== Homo sapiens Ferroxidase HEPHL1 (HEPHL1) ==

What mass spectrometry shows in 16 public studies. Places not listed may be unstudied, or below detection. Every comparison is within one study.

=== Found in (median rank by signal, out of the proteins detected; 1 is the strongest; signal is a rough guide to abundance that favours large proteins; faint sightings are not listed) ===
  hair shaft	no. 28 of 440 (3 studies, 23 to 53)
  organotypic epidermis	no. 1500 of 6700 (1 study)
  cultured adipocytes	no. 1500 of 6000 (1 study)
  head and neck squamous cell carcinoma tumor	no. 2600 of 9200 (1 study)
  bronchial epithelial cells (Homo sapiens with Severe acute respiratory syndrome coronavirus 2)	no. 2000 of 5400 (1 study)
  stratum corneum	no. 1700 of 3500 (1 study)
  bronchial epithelial cells (Homo sapiens with Severe acute respiratory syndrome-related coronavirus)	no. 2300 of 5400 (1 study)
  keratinocytes	no. 2200 of 4000 (1 study)
  THP-1 macrophages	no. 2800 of 5500 (1 study)
  bronchial epithelial cells	no. 3000 of 5500 (1 study)
  Merkel cell carcinoma xenograft tumor (Homo sapiens with Mus musculus)	no. 5900 of 11000 (1 study)
  skin organoid epidermis	no. 4900 of 7100 (1 study)

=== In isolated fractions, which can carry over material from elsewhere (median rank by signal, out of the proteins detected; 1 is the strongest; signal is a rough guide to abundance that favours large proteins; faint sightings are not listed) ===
  keratinocytes, culture medium	no. 180 of 1600 (1 study)

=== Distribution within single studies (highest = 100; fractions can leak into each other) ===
  SUM149PT cells 100, BT-20 cells 19, HCC1143 cells 12, MDA-MB-157 cells 11, down to T47D cells 9

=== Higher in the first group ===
  SARS-CoV infection vs mock, both vehicle-treated — primary normal human bronchial epithelial cells (NHBE) grown in culture — 1.9x (n=6)
  SARS-CoV-2 infection vs mock, both vehicle-treated — primary normal human bronchial epithelial cells (NHBE) grown in culture — 2.5x (n=6)

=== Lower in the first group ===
  iPSC 201B7 vs parental dermal fibroblasts — human induced pluripotent stem cells 201B7 vs human dermal fibroblasts HDF1388 in culture — 1.8x (n=3)

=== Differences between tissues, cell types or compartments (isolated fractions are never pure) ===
  cultured fibroblasts vs cultured keratinocytes — Homo sapiens — quantified only in keratinocytes (n=5)